## Bos taurus LRP2 (LDL receptor related protein 2)

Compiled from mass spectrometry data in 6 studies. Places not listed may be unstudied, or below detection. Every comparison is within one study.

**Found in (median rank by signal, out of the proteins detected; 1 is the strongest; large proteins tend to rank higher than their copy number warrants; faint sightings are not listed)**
• kidney: rank 7 of 5200 (1 study)
• blastocyst: rank 80 of 2200 (2 studies, 37 to 120)

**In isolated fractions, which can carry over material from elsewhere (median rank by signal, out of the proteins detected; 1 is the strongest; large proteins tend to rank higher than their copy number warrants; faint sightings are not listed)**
• uterine fluid, extracellular vesicles: rank 100 of 1200 (1 study)
• seminal plasma, extracellular vesicles: rank 500 of 1800 (1 study)

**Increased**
• blastocyst vs 8-12 cell stage [pools of 4 in vivo-developed embryos from Holstein donor cows]: quantified only in blastocyst (n=4)